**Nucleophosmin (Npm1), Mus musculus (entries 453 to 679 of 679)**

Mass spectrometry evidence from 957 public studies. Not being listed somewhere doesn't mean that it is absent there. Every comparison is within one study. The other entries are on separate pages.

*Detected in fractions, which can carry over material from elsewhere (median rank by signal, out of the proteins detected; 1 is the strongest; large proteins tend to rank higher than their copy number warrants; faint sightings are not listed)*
- primary hepatocytes, insoluble fraction — #220 of 2200 (1 study)
- dental epithelium, nucleus — #220 of 2000 (1 study)
- 3T3-J2 fibroblasts, culture medium — #160 of 1100 (1 study)
- pancreas, extracellular matrix-enriched fraction — #170 of 1200 (1 study)
- Melan-a cells, culture medium — #150 of 850 (1 study)
- pancreatic cancer cells, cell surface — #130 of 590 (1 study)
- embryonic stem cells, cell surface — #180 of 1000 (1 study)
- MC38 cells, culture medium — #240 of 1800 (1 study)
- RAW264.7 cells, culture medium — #150 of 680 (1 study)
- MC3T3-E1 cells, matrix vesicles — #230 of 1600 (1 study)
- B16-F10 cells, protein aggregates — #210 of 1400 (1 study)
- hippocampus, cytosol — #510 of 7800 (1 study)
- astrocytes, culture medium — #360 of 3400 (1 study)
- Matrigel, extracellular matrix — #130 of 460 (1 study)
- lung, soluble fraction — #270 of 1900 (1 study)
- lung, insoluble fraction — #280 of 2000 (1 study)
- bone marrow-derived macrophages, culture medium — #230 of 1200 (1 study)
- brown adipose tissue, mitochondria — #430 of 4300 (1 study)
- hippocampus, soluble fraction — #250 of 1500 (1 study)
- GT1-7 cells, light organelle pellet — #390 of 3500 (1 study)
- tail tendon, soluble fraction — #340 of 2600 (1 study)
- Engelbreth-Holm-Swarm sarcoma, extracellular matrix — #300 of 1600 (1 study)
- splenic dendritic cells, intracellular compartment — #290 of 1500 (1 study)
- cytotoxic T cells, extracellular vesicles — #250 of 1100 (2 studies, 160 to 340)
- inferior colliculus, synaptosome-enriched P2 fraction — #530 of 4700 (1 study)
- heart, decellularized extracellular matrix — #400 of 2600 (1 study)
- bone marrow neutrophils, neutrophil extracellular traps — #540 of 4600 (1 study)
- 4T1 cells, extracellular vesicles — #270 of 1100 (1 study)
- C2C12 myotubes, culture medium — #290 of 1200 (1 study)
- blood plasma, extracellular vesicles — #390 of 1700 (2 studies)
- macrophages, ribosomes — #380 of 1400 (1 study)
- reprogrammed hepatocytes, culture medium — #420 of 1700 (1 study)
- dermal microvascular endothelial cells, extracellular vesicles — #590 of 3300 (1 study)
- brown adipocytes, mitochondria — #590 of 3200 (1 study)
- neocortex, polysomes — #460 of 2000 (1 study)
- intestinal organoids, mitochondria — #540 of 2700 (1 study)
- brain, synaptic vesicles — #590 of 3100 (1 study)
- liver, extracellular matrix — #570 of 2800 (1 study)
- embryonic fibroblasts, cytoplasm — #500 of 2000 (1 study)
- heart, membranes — #790 of 4900 (1 study)
- primary hepatocytes, culture medium — #600 of 2900 (1 study)
- primary myoblasts, cytoplasm — #720 of 3800 (1 study)
- cerebral cortex, synaptic fraction — #480 of 1700 (1 study)
- liver, cytoplasm — #970 of 6600 (1 study)
- skeletal muscle, insoluble fraction — #520 of 1800 (1 study)
- bone marrow-derived macrophages, phagosomes — #560 of 2100 (1 study)
- T-cell blasts, T-cell immunological synaptosomes — #710 of 3300 (1 study)
- heart left ventricle, soluble fraction — #780 of 3800 (1 study)
- liver, membranes — #750 of 3500 (1 study)
- hippocampus, synaptosomes — #1200 of 8100 (1 study)
- cortical neuron neurites, neurites — #920 of 4500 (1 study)
- retina, membranes — #890 of 4200 (1 study)
- striatum, synaptosomes — #1200 of 7800 (1 study)
- skeletal muscle, soluble fraction — #870 of 3100 (1 study)
- cerebral cortex, synaptosomes — #1600 of 8100 (1 study)
- brain, extracellular vesicles — #1100 of 3700 (1 study)
- brain and spinal cord, myelin — #1200 of 4400 (1 study)
- brain, synaptoneurosomes — #1200 of 4300 (1 study)
- cerebral cortex, synaptoneurosomes — #1800 of 8600 (1 study)

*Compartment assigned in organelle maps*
- nucleus — liver

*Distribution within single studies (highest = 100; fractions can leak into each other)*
- blastocyst 100, morula 33, 8-cell embryo 8, 4-cell embryo 6, down to 1-cell embryo 2
- left ventricle 100, left atrium 45, right ventricle 41, right atrium 36
- spleen 100, cerebellum 64, telencephalon 59, lung 56, down to skeletal muscle 49
- intestinal crypt (Paneth cell-enriched) 100, intestinal smooth muscle 15, intestinal villus 14
- thymus 100, spleen 49, lung 2
- blastocyst 100, morula 60, 8-cell embryo 30, 4-cell embryo 22, down to MII oocytes 8
- BV-2 cells 100, microglia 87, cultured microglia 37
- small intestine 100, kidney 94, liver 77, bone marrow 74, down to heart 30
- paw skin 100, dorsal root ganglion 32, dorsal spinal cord 22, sciatic nerve 12
- fractions of neural stem cells: nucleus 100, cytosol 64, whole 49
- fractions of 4T1 cells: large extracellular vesicles 100, 2800 g pellet 81, small extracellular vesicles 54, blebbisomes 46, down to motile vesicles 23

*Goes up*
- aorta segments of adult male Apoe-/- mice | angiotensin II infusion vs saline | 1.8x (n=48)
- aorta segments of adult male Ldlr-/- mice | angiotensin II infusion vs saline | 1.6x (n=48)
- primary B cells from mouse lymph nodes, activated in culture | LPS + IL-4 stimulation vs naive | 2.7x (n=3)
- primary B cells from mouse lymph nodes | activated vs naive | 2.9x (n=3)
- CD19+ B cells sorted from lymph nodes of adult C57BL/6 mice | LPS and IL-4 (24 h) vs naive | 1.9x (n=3)
- B cells purified from lymph nodes of adult C57BL/6 mice | anti-CD40 (40 h) vs naive | 1.8x (n=3)
- B cells purified from lymph nodes of adult C57BL/6 mice | anti-CD40 + IL-4 (40 h) vs naive | 2.7x (n=3)
- B cells purified from lymph nodes of adult C57BL/6 mice | anti-IgM (40 h) vs naive | 2.6x (n=3)
- B cells purified from lymph nodes of adult C57BL/6 mice | anti-IgM + anti-CD40 (40 h) vs naive | 3.1x (n=3); this study has 2 more such comparisons
- blastocysts from C57BL/6J female x PWK/PhJ male mice, cultured in vitro from 8-cell embryos vs full-grown oocytes of C57BL/6J female mice | blastocyst vs full-grown oocyte | 40x (n=2)
- flow-sorted bone marrow neutrophils of adult mice | Candida albicans infection (5 days) vs PBS injection | 2.2x (n=3)
- sorted CD45-intermediate B220-intermediate IgM-negative pro- and pre-B cell precursors from bone marrow of mice | leukemia with homozygous mutant IL7R vs control pro/pre-B cells | 1.9x (n=3)
- cerebellar synaptosomes of postnatal day 14 mice | Cstb knockout vs wild type | 4.2x (n=5)
- cochleae of male BALB/c mice vs cochleae of adult male BALB/c mice | neonatal vs normal-hearing adult | 71x (n=3)
- EpCAM+ colonic epithelial cells sorted from distal colon of C57BL/6 mice | wild-type C. rodentium-attached cells (6 dpi) vs uninfected | 1.4x (n=3)
- EpCAM+ colonic epithelial cells sorted from distal colon of C57BL/6 mice | CRM12 C. rodentium-attached cells (6 dpi) vs uninfected | 1.4x (n=3)
- corpus callosum of mice | lysolecithin lesion at 7 dpi vs no injection | 2.3x (n=4)
- corpus callosum of mice | lysolecithin lesion at 14 dpi vs no injection | 2.1x (n=5)
- mouse embryonic fibroblasts and early iPSC colonies during reprogramming with Yamanaka factors | CYLD-deficient vs wild-type, day 4 of reprogramming | 1.8x (n=3)
- mouse embryonic fibroblasts and early iPSC colonies during reprogramming with Yamanaka factors | day 3 vs day 0 of reprogramming, wild-type | 1.6x (n=3)
- ribosome-associated proteins enriched by RAPIDASH from mouse E14 embryonic stem cells vs ribosome-containing sucrose cushion pellet from mouse E14 embryonic stem cells | RAPIDASH eluate vs sucrose cushion pellet | 2.2x (n=3)
- epididymal visceral white adipose tissue of mice | 8 weeks high-fat diet vs 8 weeks regular chow | 7.6x (n=5)
- epididymal visceral white adipose tissue of mice | 4 weeks high-fat diet then 4 weeks chow vs 8 weeks regular chow | 9x (n=5)
- hearts of 26-day-old Bud23 fl/fl mice | Bud23 knockout (Mck-Cre) vs Cre-negative littermate control | 2.6x (n=3)
- heart tissue of mice | heterozygous Chchd10 mutant knock-in vs wild type | 1.8x (n=4)
- heart of mice fed regular chow or nicotinamide riboside chow | Taz knockout vs wild type, both on regular chow | 3x (n=6)
- intestinal epithelial cells isolated from the colon of mice | wild-type Citrobacter rodentium infection vs uninfected | 1.6x (n=2)
- kidney of adult mice | unilateral ureteral obstruction vs sham operation | 2.4x (n=5)
- liver of LAP-tTA/tetO-MYC mice | MYC-driven hepatocellular carcinoma (MYC on) vs normal liver (MYC off) | 16x (n=9)
- livers of adult female mice after 24 h fasting | hepatocyte Tsc1 knockout with RagA GTP vs wild type | 1.4x (n=4)
- liver of mice | liver-specific Lonp1 knockout vs wild type | 1.9x (n=3)
- mouse MBEC4 brain microvascular endothelial cells | low arginine vs normal arginine medium, both with DMSO | 1.6x (n=3)
- mouse MBEC4 brain microvascular endothelial cells | low arginine vs normal arginine medium, both with GCN2iB | 1.5x (n=3)
- matrix vesicles isolated from extracellular matrix of MC3T3-E1 mouse osteoblast cultures | day 21 vs day 7 of osteogenic differentiation | 2.1x (n=3)
- CD11b-positive microglia isolated from cerebrum of mice | APP NL-G-F knock-in vs wild type, 12 months old | 1.6x (n=3)
- oocyte-like cells (mini-oocytes) induced in culture from mouse embryonic stem cells vs fully grown oocytes collected from ovaries of mice | 4F mini-oocytes (day 21) vs in vivo fully grown oocytes | 6.4x (n=3)
- oocyte-like cells (mini-oocytes) induced in culture from mouse embryonic stem cells vs fully grown oocytes collected from ovaries of mice | 8F mini-oocytes (day 21) vs in vivo fully grown oocytes | 4.4x (n=3)
- mouse oocytes and pre-implantation embryos, zona pellucida removed | morula vs 8-cell embryo | 4.1x (n=2)
- mouse oocytes and preimplantation embryos | morula vs 8-cell embryo | 1.8x (n=3)
- naive CD4+ T cells purified from spleens of mice | 24 h activation with anti-CD3/CD28 vs resting, young mice | 2.2x (n=3)
- phagosomes isolated from RAW264.7 mouse macrophages | IFN-γ activation vs resting | 1.8x (n=3)
- sorted blood reticulocytes of mice | Ube2h conditional knockout (Vav1-Cre) vs wild type | 2.3x (n=3)
- right ventricle of mice | Pkp2 conditional knockout vs control | 1.8x (n=5)
- superior mesenteric artery of 14-week-old mice | smooth muscle-specific LRP1 knockout vs wild type | 2.2x (n=4)
- in vitro-expanded IL-17-producing γδ T cells from mouse lymph nodes | IL-1β and IL-23 (psoriatic) vs IL-7 alone (homeostatic) | 1.5x (n=12)

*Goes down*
- mouse 661W photoreceptor-derived cells | 50 uM H2O2 for 6 h vs untreated | 1.3x (n=3)
- secreted proteins in concentrated culture supernatant of mouse 9091 pancreatic cancer cells | trametinib plus nintedanib (3 days) vs untreated | 1.5x (n=3)
- membrane fraction of bone marrow cells from INR leukemic mice co-cultured with bone marrow endothelial cells | Compound 27 Elovl1 inhibitor (7 days) vs vehicle | 1.7x (n=3)
- bone marrow-derived macrophages from C57BL/6 mice differentiated in culture with M-CSF | PGN4.9 nanoadjuvant vs no nanoadjuvant, in IL-4-polarised macrophages | 2.3x (n=3)
- brain of C57BL/6J mice | 4 weeks vs 1 week of age | 1.7x (n=9)
- cultured mouse cells with wild-type ZNG1 | Beng50 vs untreated, wild-type cells | 1.7x (n=4)
- neutrophils differentiated from mouse Hoxb8 cells for 4 days vs mouse Hoxb8 cell-derived progenitors, before differentiation | day 4 neutrophils vs day 0 progenitors, control cells | 2.7x (n=3)
- mini-gut organoids grown from mouse Lgr5+ intestinal stem cells in Matrigel | differentiated enterocyte-like state (Wnt inhibition with IWP-2) vs crypt-like state (Wnt stimulation with CHIR99021) | 1.9x (n=3)
- mini-gut organoids grown in Matrigel from mouse Lgr5+ intestinal stem cells | differentiated (Wnt inhibition, IWP-2) vs crypt-like (Wnt stimulation, CHIR99021) | 2x (n=3)
- kidney of C57BL/6J mice | 4 weeks vs 1 week of age | 2x (n=10)
- whole lenses of postnatal day 1 C57BL/6J mice vs whole lenses of embryonic day 15.5 C57BL/6J mice | postnatal day 1 vs embryonic day 15.5, wild type | 2.2x (n=3)
- whole lenses of postnatal day 30 C57BL/6J mice vs whole lenses of postnatal day 1 C57BL/6J mice | postnatal day 30 vs postnatal day 1, wild type | 2x (n=3)
- quiescent primary lung fibroblasts from mice, grown to confluence in culture | 32 °C vs 37 °C, both in 350 mOsm/l medium | 1.4x (n=2)
- small extracellular vesicles secreted by mouse MIN6 beta cells | EVs from cytokine-treated cells vs EVs from untreated cells | 9.4x (n=3)
- oocytes isolated from mouse ovaries | postnatal day 5 vs day 2 | 2.3x (n=6)
- oocytes isolated from mouse ovaries | postnatal day 10 vs day 5 | 1.5x (n=6)
- oocytes isolated from mouse ovaries | postnatal day 15 vs day 10 | 2.8x (n=6)
- spleen of C57BL/6J mice | 4 weeks vs 1 week of age | 1.6x (n=10)

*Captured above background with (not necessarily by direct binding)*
- BioID streptavidin pull-downs from cultured mouse cortical neurons | MECP2 BioID pull-down vs luciferase BioID control | 6.3x (n=3)
- streptavidin pull-downs of EdU-labelled DNA-bound proteins from murine polyomavirus-infected C57 mouse embryonic fibroblasts | EdU pulse vs DMSO control, harvested immediately | 2x (n=5)
- streptavidin pull-downs of EdU-labelled DNA-bound proteins from murine polyomavirus-infected C57 mouse embryonic fibroblasts | EdU pulse-chase (2 h) vs DMSO control with 2 h chase | 3.5x (n=5)
- anti-FLAG pull-downs from crosslinked chromatin of mouse embryonic stem cells | wild-type Morc3-3xFLAG rescue pull-down vs untagged control pull-down | 8.8x (n=3)
- anti-TET1 ChIP-MS pull-downs from mouse embryonic stem cells grown in serum plus LIF | TET1 pull-down from wild-type cells vs Tet1 knockout cells | 2.3x (n=3)
- V5-tag immunoprecipitations of degron-tagged p53 from mouse TC-1 embryonic stem cells | p53 pull-down (doxorubicin-activated p53) vs mock pull-down after p53 degradation | 2.3x (n=3)
- anti-FLAG pull-downs from nuclear extract of mouse epiblast stem cells | MBD3-3xFLAG pull-down vs untagged control pull-down | 2.9x (n=3)
- streptavidin pull-downs from mouse N2a cells stably expressing myc-APEX2-CCNF | APEX2-CCNF biotinylation with biotin-phenol vs without biotin-phenol | 8.9x (n=3)
- streptavidin pull-downs of biotinylated proteins from S-phase synchronized mouse NIH3T3 cells | MCM2-TurboID pull-down vs control | 5.4x (n=2)
- streptavidin pull-downs of biotinylated proteins from S-phase synchronized mouse NIH3T3 cells | POLE3-TurboID pull-down vs control | 12x (n=2)
- streptavidin pull-downs of biotinylated proteins from S-phase synchronized mouse NIH3T3 cells | POLE4-TurboID pull-down vs control | 5x (n=2)
- anti-CHD1 pull-downs of crosslinked chromatin from mouse prostate adenocarcinoma epithelial cells vs anti-IgG pull-downs of crosslinked chromatin from mouse prostate adenocarcinoma epithelial cells | CHD1 antibody pull-down vs IgG control pull-down | 2.2x (n=2)
- nucleic acid affinity pull-downs from lysates of mouse RAW 264.7 macrophages | poly(A:U) vs poly(U) | 10x (n=4)
- nucleic acid affinity pull-downs from lysates of mouse RAW 264.7 macrophages | double-stranded ISD vs single-stranded ISD DNA | 34x (n=4)
- nucleic acid affinity pull-downs from lysates of mouse RAW 264.7 macrophages | RNA:ISD hybrid vs single-stranded ISD DNA | 280x (n=4)
- streptavidin pull-downs from nuclear lysates of mouse TNG-A embryonic stem cells lacking Zbtb2 and Zbtb25, with BirA | Zbtb2-AVI pull-down vs no-bait control pull-down | quantified only in Zbtb2-AVI (n=3)

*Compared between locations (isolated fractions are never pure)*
- extracellular vesicles from mouse 4T1 breast cancer cells | MoVes vs small EVs | 2x lower (n=3)
- extracellular vesicles from mouse 4T1 breast cancer cells | MoVes vs large EVs | 4.7x lower (n=3)
- Mus musculus | brain capillary fraction vs whole brain lysate | 1.6x higher (n=4)
- Mus musculus | isolated brain endothelial cells vs full brain tissue | 1.5x higher (n=4)
- Mus musculus | dentate gyrus granule cells vs CA pyramidal cells | 2.3x higher (n=2)
- laser-capture microdissected regions of mouse small intestine | crypt region (Paneth cell-enriched) vs villi | 6.7x higher (n=3)
- laser-capture microdissected regions of mouse small intestine | crypt region (Paneth cell-enriched) vs smooth muscle | 7x higher (n=3)
- Mus musculus | villi vs crypts, both pair-fed | 2.8x lower (n=7)
- Mus musculus nuclear extract | kidney vs liver, ZT10 | 2.5x lower (n=3)
- heart tissue of mice | left atrium vs left ventricle | 2.2x lower (n=3)
- Mus musculus | Lgr5-high cells vs Lgr5-low cells | 1.5x higher (n=12)
- Mus musculus membranes | lung vs liver | 2.1x higher (n=3)
- Mus musculus nuclear extract | lung vs liver, ZT7 | 1.7x lower (n=3)
- mouse neural stem cells | nucleus vs whole cell input | 2x higher (n=4)
- Mus musculus | sorted mast cells vs total peritoneal exudate cells | 1.6x lower (n=6)
- Mus musculus | pDC vs cDC1 | 1.6x lower (n=4)
- Mus musculus | preCFU-E vs preMegE, both wild type | 1.7x higher (n=3)
- Mus musculus | outer nuclear layer vs photoreceptor segments, in control mice | 3.1x higher (n=6)
- Mus musculus T-cell blasts | TIS vs parental cell lysate | 12x lower (n=3)
- Mus musculus T-cell blasts | exosomes vs parental cell lysate | 3.2x lower (n=3)
- Mus musculus | thymus vs spleen | 1.8x higher (n=3)

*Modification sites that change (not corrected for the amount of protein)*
- S10 phosphorylation (Q61937): mouse 3T3-L1 adipocytes differentiated in culture | insulin (100 nM, 10 min) vs no insulin, in antimycin A-treated cells | 2.6x lower (n=4)
- S10 phosphorylation (Q61937): mouse Ba/F3 pro-B cells expressing JAK2 | JAK2 V617F vs wild-type JAK2, both untreated | quantified only in WT untreated (n=4)
- S10 phosphorylation (Q61937): mouse Ba/F3 pro-B cells expressing JAK2 | EPO vs untreated, wild-type JAK2 | 2x higher (n=4)
- S10 phosphorylation (Q61937): mouse Ba/F3 pro-B cells expressing JAK2 | ruxolitinib and EPO vs EPO alone, wild-type JAK2 | 1.8x lower (n=4)
- S10 phosphorylation (Q61937): quiescent primary lung fibroblasts from mice, grown to confluence in culture | 32 °C vs 37 °C, both in 350 mOsm/l medium | 1.4x lower (n=2)
- S125 phosphorylation (Q61937): cortex of 4-6 week-old mice | TrkC D240A;D242A knock-in vs wild type | 1.3x lower (n=4)
- S125 phosphorylation (Q61937): quiescent primary lung fibroblasts from mice, grown to confluence in culture | 450 mOsm/l medium vs 350 mOsm/l control, both at 37 °C | 1.4x lower (n=2)
- S139 phosphorylation (Q61937): ULK1/ULK2 double knockout mouse embryonic fibroblasts | HBSS starvation (1 h) vs fed DMEM, in ULK1-re-expressing cells | 2.2x lower (n=5)
- S139 phosphorylation (Q61937): mouse NIH3T3 cell clones stably expressing human Erk1 | day 3 vs day 1 after plating, wild-type Erk1 | 4x lower (n=3)
- S139 phosphorylation (Q61937): mouse NIH3T3 cell clones stably expressing human Erk1 | day 3 vs day 1 after plating, Erk1 R84H | 7.3x lower (n=3)
- S216 phosphorylation (Q61937): mouse Ba/F3 pro-B cells expressing JAK2 | JAK2 V617F vs wild-type JAK2, both untreated | 1.9x higher (n=4)
- S216 phosphorylation (Q61937): quiescent primary lung fibroblasts from mice, grown to confluence in culture | 32 °C vs 37 °C, both in 350 mOsm/l medium | 1.5x lower (n=2)
- S216 phosphorylation (Q61937): mouse NIH3T3 cell clones stably expressing human Erk1 | day 3 vs day 1 after plating, Erk1 R84H | 6.6x lower (n=3)
- S216 phosphorylation (Q61937): mouse NIH3T3 cell clones stably expressing human Erk1 | BVD-523 vs no inhibitor, Erk1 R84S, day 3 | 4.1x lower (n=3)
- S225 phosphorylation (Q61937): mouse 3T3-L1 adipocytes differentiated in culture | TNF vs untreated, both unstimulated | 1.9x higher (n=4)
- S225 phosphorylation (Q61937): mouse Ba/F3 pro-B cells expressing JAK2 | JAK2 V617F vs wild-type JAK2, both untreated | 15x higher (n=4)
- S225 phosphorylation (Q61937): mouse Ba/F3 pro-B cells expressing JAK2 | EPO vs untreated, wild-type JAK2 | 48x higher (n=4)
- S225 phosphorylation (Q61937): mouse Ba/F3 pro-B cells expressing JAK2 V617F | MEK inhibitor vs DMSO | 2.9x higher (n=4)
- S225 phosphorylation (Q61937): mouse Ba/F3 cells expressing FLT3-ITD with the insertion in the juxtamembrane domain | quizartinib (24 h) vs untreated | 2.1x higher (n=4)
- S225 phosphorylation (Q61937): cultured hippocampal neurons from mouse embryos (DIV21) | high KCl (56 mM, 5 min) vs low KCl (5.6 mM, 5 min) | 2.3x higher (n=4)
- S225 phosphorylation (Q61937): mouse NIH3T3 cell clones stably expressing human Erk1 | day 3 vs day 1 after plating, Erk1 R84S | 2.4x higher (n=3)
- S225 phosphorylation (Q61937): mouse NIH3T3 cell clones stably expressing human Erk1 | BVD-523 vs no inhibitor, Erk1 R84S, day 3 | 3.2x lower (n=3)
- S241 phosphorylation (Q61937): mouse 3T3-L1 adipocytes differentiated in culture | TNF vs untreated, both insulin-stimulated | 2x higher (n=4)
- S241 phosphorylation (Q61937): mouse 3T3-L1 adipocytes differentiated in culture | TNF vs untreated, both unstimulated | 1.9x higher (n=4)
- S241 phosphorylation (Q61937): quiescent primary lung fibroblasts from mice, grown to confluence in culture | 450 mOsm/l medium vs 350 mOsm/l control, both at 37 °C | 1.9x lower (n=2)
- S241 phosphorylation (Q61937): quiescent primary lung fibroblasts from mice, grown to confluence in culture | 32 °C vs 37 °C, both in 350 mOsm/l medium | 1.4x lower (n=2)
- S252 phosphorylation (Q61937): mouse 3T3-L1 adipocytes differentiated in culture | TNF vs untreated, both insulin-stimulated | 13x higher (n=4)
- S252 phosphorylation (Q61937): mouse 3T3-L1 adipocytes differentiated in culture | TNF vs untreated, both unstimulated | 17x higher (n=4)
- S252 phosphorylation (Q61937): mouse Ba/F3 pro-B cells expressing JAK2 | ruxolitinib and EPO vs EPO alone, wild-type JAK2 | 1.8x lower (n=4)
- S252 phosphorylation (Q61937): mouse embryonic stem cells grown in SILAC medium | etoposide (0.5 µM, 4 h) vs untreated | 7.4x lower (n=2)
- S252 phosphorylation (Q61937): quiescent primary lung fibroblasts from mice, grown to confluence in culture | 32 °C vs 37 °C, both in 350 mOsm/l medium | 1.9x lower (n=2)
- S252 phosphorylation (Q61937): mouse NIH3T3 cell clones stably expressing human Erk1 | day 3 vs day 1 after plating, wild-type Erk1 | 5x lower (n=3)
- S252 phosphorylation (Q61937): mouse NIH3T3 cell clones stably expressing human Erk1 | day 3 vs day 1 after plating, Erk1 R84H | 2.2x lower (n=3)
- S4 phosphorylation (Q61937): mouse Ba/F3 cells expressing FLT3-ITD with the insertion in the juxtamembrane domain | quizartinib (24 h) vs untreated | 3.2x lower (n=4)
- S4 phosphorylation (Q61937): quiescent primary lung fibroblasts from mice, grown to confluence in culture | 450 mOsm/l medium vs 350 mOsm/l control, both at 37 °C | 1.4x lower (n=2)
- S4 phosphorylation (Q61937): quiescent primary lung fibroblasts from mice, grown to confluence in culture | 32 °C vs 37 °C, both in 350 mOsm/l medium | 1.5x lower (n=2)
- S70 phosphorylation (Q61937): mouse 3T3-L1 adipocytes differentiated in culture | chronic insulin vs untreated, both insulin-stimulated | 1.6x higher (n=4)
- S70 phosphorylation (Q61937): mouse 3T3-L1 adipocytes differentiated in culture | TNF vs untreated, both insulin-stimulated | 3.2x higher (n=4)
- S70 phosphorylation (Q61937): mouse 3T3-L1 adipocytes differentiated in culture | TNF vs untreated, both unstimulated | 3.8x higher (n=4)
- S70 phosphorylation (Q61937): quiescent primary lung fibroblasts from mice, grown to confluence in culture | 450 mOsm/l medium vs 350 mOsm/l control, both at 37 °C | 2.1x lower (n=2)
- S70 phosphorylation (Q61937): quiescent primary lung fibroblasts from mice, grown to confluence in culture | 32 °C vs 37 °C, both in 350 mOsm/l medium | 2x lower (n=2)
- S70 phosphorylation (Q61937): mouse NIH3T3 cell clones stably expressing human Erk1 | day 3 vs day 1 after plating, Erk1 R84S | 2.2x higher (n=3)
- T198 phosphorylation (Q61937): mouse Ba/F3 pro-B cells expressing JAK2 | JAK2 V617F vs wild-type JAK2, both untreated | quantified only in V617F untreated (n=4)
- T217 phosphorylation (Q61937): mouse 3T3-L1 adipocytes differentiated in culture | TNF vs untreated, both unstimulated | 6.7x higher (n=4)
- T217 phosphorylation (Q61937): mouse Ba/F3 pro-B cells expressing JAK2 | JAK2 V617F vs wild-type JAK2, both untreated | 1.7x higher (n=4)
- T217 phosphorylation (Q61937): mouse Ba/F3 pro-B cells expressing JAK2 | EPO vs untreated, wild-type JAK2 | 3x higher (n=4)
- T217 phosphorylation (Q61937): mouse Ba/F3 pro-B cells expressing JAK2 | ruxolitinib and EPO vs EPO alone, wild-type JAK2 | 1.8x lower (n=4)
- T217 phosphorylation (Q61937): ULK1/ULK2 double knockout mouse embryonic fibroblasts | HBSS starvation (1 h) vs fed DMEM, in ULK1-re-expressing cells | 2.2x lower (n=5)
- T217 phosphorylation (Q61937): quiescent primary lung fibroblasts from mice, grown to confluence in culture | 32 °C vs 37 °C, both in 350 mOsm/l medium | 2.6x lower (n=2)
- T217 phosphorylation (Q61937): mouse NIH3T3 cell clones stably expressing human Erk1 | day 3 vs day 1 after plating, Erk1 R84H | 6.6x lower (n=3)
- T217 phosphorylation (Q61937): mouse NIH3T3 cell clones stably expressing human Erk1 | BVD-523 vs no inhibitor, Erk1 R84S, day 3 | 4.1x lower (n=3)
- T95 phosphorylation (Q61937): mouse 3T3-L1 adipocytes differentiated in culture | chronic insulin vs untreated, both insulin-stimulated | 2.1x higher (n=4)
- Y29 phosphotyrosine (Q61937): mouse NMuMG mammary epithelial cells stably expressing the indicated construct | Fgfr2 lacking exon 18 vs full-length Fgfr2 | 2.6x higher (n=3)
- Y67 phosphorylation (Q61937): mouse 3T3-L1 adipocytes differentiated in culture | chronic insulin vs untreated, both insulin-stimulated | 2x higher (n=4)
- Y67 phosphorylation (Q61937): quiescent primary lung fibroblasts from mice, grown to confluence in culture | 450 mOsm/l medium vs 350 mOsm/l control, both at 37 °C | 2.6x lower (n=2)
- Y67 phosphorylation (Q61937): quiescent primary lung fibroblasts from mice, grown to confluence in culture | 32 °C vs 37 °C, both in 350 mOsm/l medium | 2.7x lower (n=2)